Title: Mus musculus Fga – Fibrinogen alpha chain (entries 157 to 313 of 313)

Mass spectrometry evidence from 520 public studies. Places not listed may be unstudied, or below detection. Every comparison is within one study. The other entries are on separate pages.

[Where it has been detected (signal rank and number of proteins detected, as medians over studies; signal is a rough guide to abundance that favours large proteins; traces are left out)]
intestinal epithelial cells  no. 3400 of 7300 (1 study)
striatum  no. 2900 of 5100 (5 studies, 2400 to 3300)
head  no. 3400 of 5800 (1 study)
peritoneal mast cells  no. 3200 of 4700 (1 study)
neural retina  no. 3600 of 6200 (2 studies, 2900 to 4300)
cortex  no. 3400 of 5400 (2 studies, 2600 to 4200)
neocortex  no. 3500 of 5100 (1 study)
spinal cord macrophages  no. 4800 of 8400 (1 study)
peritoneal macrophages  no. 4500 of 6800 (1 study)

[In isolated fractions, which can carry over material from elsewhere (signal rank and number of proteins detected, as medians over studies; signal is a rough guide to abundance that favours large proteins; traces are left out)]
blood plasma, depleted of abundant proteins  no. 3 of 180 (1 study)
blood plasma, extracellular vesicles  no. 10 of 1500 (3 studies, 5 to 25)
HEp3 xenograft tumor, extracellular matrix (Homo sapiens with Mus musculus)  no. 4 of 180 (1 study)
liver, extracellular matrix  no. 18 of 2800 (1 study)
pancreas, extracellular matrix-enriched fraction  no. 14 of 1200 (1 study)
blood serum, VLDL  no. 13 of 960 (1 study)
blood plasma, extracellular vesicles (Mus musculus with Homo sapiens with Plasmodium vivax)  no. 7 of 250 (1 study)
blood serum, LDL  no. 12 of 400 (1 study)
blood plasma, VLDL  no. 9 of 170 (1 study)
lung, nuclear extract  no. 72 of 7400 (1 study)
liver, decellularized extracellular matrix  no. 8 of 87 (1 study)
heart, decellularized extracellular matrix  no. 49 of 2600 (1 study)
blood serum, chylomicrons  no. 27 of 320 (1 study)
lung, soluble fraction  no. 85 of 1900 (1 study)
blood serum, HDL  no. 54 of 610 (1 study)
blood serum, depleted of abundant proteins  no. 63 of 760 (4 studies, 45 to 310)
pancreas, extracellular matrix  no. 33 of 200 (1 study)
liver, post-nuclear supernatant  no. 140 of 3800 (1 study)
lung, insoluble fraction  no. 120 of 2000 (1 study)
brain, peptide fraction (molecular weight cut-off filtrate)  no. 68 of 630 (1 study)
heart left ventricle, soluble fraction  no. 180 of 3800 (1 study)
adipocytes, extracellular vesicles  no. 130 of 1800 (1 study)
kidney, nuclear extract  no. 270 of 7200 (1 study)
cerebrospinal fluid, depleted of abundant proteins  no. 52 of 220 (1 study)
lung, integral membranes  no. 180 of 2200 (1 study)
liver, nuclear extract  no. 330 of 6500 (1 study)
prostate dorsolateral lobe, extracellular matrix  no. 190 of 1200 (1 study)
liver, cytoplasm  no. 490 of 6600 (1 study)
tail tendon, high salt/SDS extract  no. 210 of 1100 (1 study)
tail tendon, soluble fraction  no. 350 of 2600 (1 study)
brown adipose tissue, mitochondria  no. 480 of 4300 (1 study)
heart, mitochondria  no. 350 of 2000 (3 studies, 99 to 420)
heart, membranes  no. 560 of 4900 (1 study)
heart, integral membranes  no. 280 of 1100 (1 study)
liver, mitochondria  no. 410 of 2200 (5 studies, 97 to 470)
skeletal muscle, soluble fraction  no. 650 of 3100 (1 study)
skeletal muscle, insoluble fraction  no. 530 of 1800 (1 study)
spinal cord, insoluble fraction  no. 780 of 3800 (1 study)
liver, membranes  no. 760 of 3500 (1 study)
pancreas, soluble fraction  no. 820 of 4000 (1 study)
brain and spinal cord, myelin  no. 870 of 4400 (1 study)
gastrocnemius muscle, soluble fraction  no. 1000 of 4300 (1 study)

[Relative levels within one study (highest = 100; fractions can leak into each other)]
liver 100, kidney 69, brain 24
lung 100, spleen 7, kidney 1
tendon 100, skeletal muscle 54, muscle-tendon junction 31
liver 100, kidney 81, brain 25
lung 100, spleen 81, subcutaneous white adipose tissue 79, heart 70, down to large intestine 7
sciatic nerve 100, paw skin 48, dorsal root ganglion 46, dorsal spinal cord 10

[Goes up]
aorta arch of adult male Ldlr-/- mice; high-fat diet vs normal chow diet: 5.2-fold (n=5)
aorta segments of adult male Apoe-/- mice; angiotensin II infusion vs saline: 2.6-fold (n=48)
aorta segments of adult male Ldlr-/- mice; angiotensin II infusion vs saline: 1.9-fold (n=48)
aorta of Ldlr-deficient mice; high-fat diet vs regular chow diet, 3 months: 1.6-fold (n=4)
blood plasma of C57BL/6J wild-type mice; Candida albicans infection vs naive, in wild-type mice: 25-fold (n=6)
blood plasma of TCRα-deficient mice; Candida albicans infection vs naive, in TCRα-deficient mice: 2.5-fold (n=6)
blood plasma of 8-week-old C57BL/6J wild-type mice; yeast infection (72 h) vs naive, in wild-type mice: 25-fold (n=6)
blood plasma of 8-week-old TCRα-knockout mice; yeast infection (72 h) vs naive, in TCRα-knockout mice: 2.5-fold (n=6)
tibial bone marrow of adult male C57BL/6JCrl mice; adenine-induced chronic kidney disease vs control diet, both vehicle-treated: 2-fold (n=5)
bronchoalveolar lavage fluid of mice after intratracheal instillation; carbon black (162 µg, day 1) vs vehicle control: 4.6-fold (n=3)
bronchoalveolar lavage fluid of mice; LPS (48 h) vs unchallenged, wild type mice: 2.3-fold
bronchoalveolar lavage fluid of mice; LPS (48 h) vs unchallenged, mannose receptor knockout mice: 2-fold
carotid artery and aortic vessel segments of ApoE-/- C57BL/6J mice on a high-fat diet after tandem stenosis surgery; unstable plaque vs healthy plaque-free artery: 7.6-fold (n=8)
colon of adult C57BL/6 mice; DSS-induced colitis vs healthy control: 2.3-fold (n=2)
decellularized extracellular matrix of colon from mice; DSS colitis day 10 vs healthy: 4.1-fold (n=5)
decellularized extracellular matrix of colon from mice; DSS colitis day 80 vs healthy: 2.1-fold (n=5)
isolated colonic epithelial cells of mice; epithelial Dhps deletion vs floxed control, both infected with Citrobacter rodentium: 6-fold (n=3)
EpCAM+ colonic epithelial cells sorted from distal colon of C57BL/6 mice; wild-type C. rodentium-attached cells (6 dpi) vs uninfected: 3.5-fold (n=3)
EpCAM+ colonic epithelial cells sorted from distal colon of C57BL/6 mice; CRM12 C. rodentium-attached cells (6 dpi) vs uninfected: 1.3-fold (n=3)
EpCAM+ colonic epithelial cells sorted from distal colon of C57BL/6 mice; C. rodentium-attached vs non-attached cells, wild-type infection at 6 dpi: 3.6-fold (n=3)
EpCAM+ colonic epithelial cells sorted from distal colon of C57BL/6 mice; C. rodentium-attached vs non-attached cells, CRM12 infection at 6 dpi: 2.2-fold (n=3)
corpus callosum of mice; lysolecithin lesion at 7 dpi vs no injection: quantified only in 7 dpi (n=4)
tibial cortical bone of adult male C57BL/6JCrl mice with bone marrow removed; adenine-induced chronic kidney disease vs control diet, both vehicle-treated: 2-fold (n=5)
distal colon of mice; treated vs untreated: 7.5-fold (n=8)
heart tissue of adult mice; transverse aortic constriction (7 days) vs sham surgery (7 days): 1.6-fold (n=4)
ileum of mice; treated vs untreated: 1.6-fold (n=8)
kidney of adult mice; unilateral ureteral obstruction vs sham operation: 3.3-fold (n=5)
kidney of adult male C57BL/6 mice; sepsis-associated acute kidney injury vs sepsis without kidney injury, both 24 h after LPS: 2.6-fold (n=6)
kidney of male mice; ischemia-reperfusion injury vs sham, both on control diet: 3.5-fold (n=3)
kidney of male mice; ischemia-reperfusion injury vs sham, both on methionine-deprived diet: 3.8-fold (n=3)
left ventricle of adult mice; chronic hypoxia added to high-fat diet and L-NAME vs high-fat diet and L-NAME alone: 2-fold (n=5)
mitochondria isolated from liver of adult C3H/HeJ mice; DEN-induced tumor vs saline-treated liver: 3.7-fold (n=8)
mitochondria isolated from liver of adult C3H/HeJ mice; DEN-induced tumor vs nontumor tissue of DEN-treated mice: 3.3-fold (n=9)
liver of C57BL/6N-background mice; Apc/Smad4 intestinal cancer cachexia vs wild-type littermates, females: 1.4-fold (n=2)
liver of C57BL/6N-background mice; Apc/Smad4 intestinal cancer cachexia vs wild-type littermates, males: 1.6-fold (n=2)
liver of BALB/c nude mice; SEKI melanoma xenograft cachexia vs tumour-free controls, females: 3-fold (n=2)
liver of BALB/c nude mice; SEKI melanoma xenograft cachexia vs tumour-free controls, males: 2.5-fold (n=2)
liver of mice; HPRT1 DsiRNA lipid nanoparticles vs no lipid nanoparticles, wild type: 1.9-fold (n=3)
liver of mice; advanced NASH (fibrotic) vs normal: 2.1-fold (n=8)
cytoplasmic fraction of livers from 3-month-old C57BL/6 mice; p62 T352A knock-in vs p62 wild type, both with hepatocyte Atg7 knockout: 1.8-fold
liver of adult male CD2F1 mice; C26 tumour-bearing cachexia vs PBS control, both vehicle-treated: 3.8-fold (n=4)
lung of adult male C57BL/6 mice; LPS vs saline control: 1.5-fold (n=3)
lung of adult male C57BL/6 mice; LPS plus insulin vs saline control: 2.2-fold (n=3)
lung tissue of mice; bleomycin vs saline, in Vcan heterozygous mice: 14-fold (n=3)
CD11b-positive microglia isolated from cerebrum of mice; APP NL-G-F knock-in vs wild type, 12 months old: quantified only in APP-KI 12 mo (n=3)
pancreas of mice; cerulein-induced acute pancreatitis vs sham: 4.9-fold (n=6)
proximal colon of mice; treated vs untreated: 7.9-fold (n=8)
right ventricle of mice; Pkp2 conditional knockout vs control: 1.6-fold (n=5)
myofibrillar fraction of gastrocnemius muscle of male CD2F1 mice; C26 cancer cachexia vs saline-injected control: 5.6-fold (n=6)
skin of mice; skin incision vs sham: 14-fold (n=3)
back skin of adult mice; imiquimod with vehicle gel vs vehicle gel only: 3.2-fold (n=6)
spleen of C57BL/6J mice; 4 weeks vs 1 week of age: 2.6-fold (n=10)
superior mesenteric artery of 14-week-old mice; smooth muscle-specific LRP1 knockout vs wild type: 3.1-fold (n=4)
tears of adult female mice; corneal abrasion (18 h) vs basal, in Pax6+/- mutant mice: 29-fold (n=5)
testis of 11-month-old male mice; human aromatase overexpression (AROM+) vs wild type: 3.3-fold (n=3)
24 h urine collections from adult LRP2(fl/fl);apoE-Cre mice; proximal tubule megalin deletion vs Cre-negative control, before cardiac arrest and CPR: 6.2-fold (n=2)
urine of adult male C57BL/6J mice; E. coli-induced prostatic inflammation vs saline control, both with nitrofurantoin: 7.5-fold (n=4)

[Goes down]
adipocyte-derived extracellular vesicles from epididymal white adipose tissue of male C57BL/6J mice, isolated by ultracentrifugation; obese vs lean mice, ultracentrifugation-isolated AdEVs: 2.2-fold (n=4)
primary B cells from mouse lymph nodes; activated vs naive: quantified only in Naive (n=3)
DTT/ACN-treated serum of adult male DBA/2 mice; malaria-associated ARDS at 9 days post-infection vs uninfected control: 3.6-fold (n=4)
brainstem of 10-day-old mice; Pex2 knockout vs control: 2.4-fold (n=5)
primary CD4+ T cells from mice transduced with a Foxk1 vector vs primary CD4+ T cells from mice transduced with an empty vector; FOXK1 overexpression vs empty vector, both activated with CD3/CD28 for 24 h: 1.7-fold (n=4)
cecum of adult female C57BL/6J mice; germ-free vs conventional microbiota: 1.8-fold (n=7)
epididymal visceral white adipose tissue of mice; 4 weeks high-fat diet then 4 weeks chow vs 8 weeks regular chow: 1.5-fold (n=5)
ultrapure mitochondria isolated from hearts of 17-week-old mice; Ssbp1 knockout vs control: 2.1-fold (n=5)
heart tissue of mice; heterozygous Chchd10 mutant knock-in vs wild type: 1.4-fold (n=4)
hearts of adult C57BL/6J mice; Alpk3 W1538X mutant (control AAV9) vs wild type: 2.5-fold (n=5)
NP-40 soluble fraction of left ventricles of 14-17 week old mice; Rbm20 P635L knock-in vs wild type: 1.5-fold (n=6)
NP-40 soluble fraction of left ventricles of 14-17 week old mice; Rbm20 R636Q knock-in vs wild type: 1.5-fold (n=6)
left ventricular heart tissue of mice with cardiomyocyte-selective Rhot1/2 deletion or controls; cardiomyocyte Rhot1/2 knockout vs control, at 4 weeks of age: 1.3-fold (n=6)
kidney of C57BL/6J mice; 4 weeks vs 1 week of age: 1.6-fold (n=10)
liver of mice fed a choline-deficient, L-amino acid-defined, high-fat diet; CGI-58 ASO vs control ASO, both on CDAHFD: 1.6-fold (n=6)
liver of C57BL/6J mice; 4 weeks vs 1 week of age: 1.6-fold (n=10)
livers of adult female mice after 24 h fasting; hepatocyte Tsc1 knockout vs wild type: 1.3-fold (n=4)
liver of mice; liver-specific Lonp1 knockout vs wild type: 2.7-fold (n=3)
cytoplasmic fraction of livers from 3-month-old C57BL/6 mice; hepatocyte-specific Atg7 knockout vs control: 2.1-fold
liver of mice; partial hepatectomy vs control: 1.9-fold (n=7)
allograft tumors of mouse melanoma cells grown in C57BL/6 mice; Ndufs4 knockout vs non-targeting control: 1.7-fold (n=4)
back skin of adult mice; zileuton vs vehicle gel, both with imiquimod: 2.3-fold (n=6)
back skin of adult mice; cligosiban vs vehicle gel, both with imiquimod: 1.8-fold (n=6)
back skin of adult mice; anti-IL-17RA antibody vs vehicle gel, both with imiquimod: 2.5-fold (n=6)

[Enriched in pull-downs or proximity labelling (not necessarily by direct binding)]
anti-human alpha-1 antitrypsin immunoprecipitates from livers of male C57BL/6J mice; anti-Z-AAT immunoprecipitation in PiZ mice vs in wild-type mice: 8.6-fold (n=4)
lung tissue of mice; ECM enrichment vs non-enriched lysate: 2-fold (n=6, technical repeats)
sciatic nerve axoplasm of mice, pulled down with biotinylated RNA; B2 SINE 5' fragment RNA pull-down vs biotin-only pull-down: 3.6-fold (n=3)
sciatic nerve axoplasm of mice, pulled down with biotinylated RNA; B2 SINE 3' fragment RNA pull-down vs biotin-only pull-down: 2.9-fold (n=3)

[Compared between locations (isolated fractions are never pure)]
Mus musculus; brain capillary fraction vs whole brain lysate: 13-fold higher (n=4)
Mus musculus; dorsal spinal cord vs dorsal root ganglia: 4.5-fold lower (n=6)
Mus musculus; kidney vs brain: 2.9-fold higher (n=2)
Mus musculus; kidney vs brain: 3.2-fold higher (n=2)
Mus musculus nuclear extract; kidney vs liver, ZT10: 2.2-fold lower (n=3)
Mus musculus; abscess vs cortex, 4 days post infection: 2.4-fold higher (n=3)
hepatocytes sorted by CD73 and E-cadherin from mouse liver; lobule layer 8 vs lobule layer 1: 2-fold higher (n=5)
Mus musculus; liver vs brain: 4.2-fold higher (n=2)
Mus musculus; liver vs brain: 4-fold higher (n=2)
Mus musculus nuclear extract; lung vs liver, ZT7: 3-fold higher (n=3)
Mus musculus nuclear extract; lung vs liver, ZT10: 5-fold higher (n=3)
heart tissue of mice; right atrium vs right ventricle: 1.7-fold higher (n=3)
Mus musculus; epithelial cell-enriched fraction vs whole jejunum tissue: 2.6-fold lower (n=9)
soleus muscle of mice, dissected into parts; tendon vs muscle-tendon junction: 2.8-fold higher (n=4)
Mus musculus; thymus vs spleen: quantified only in spleen (n=3)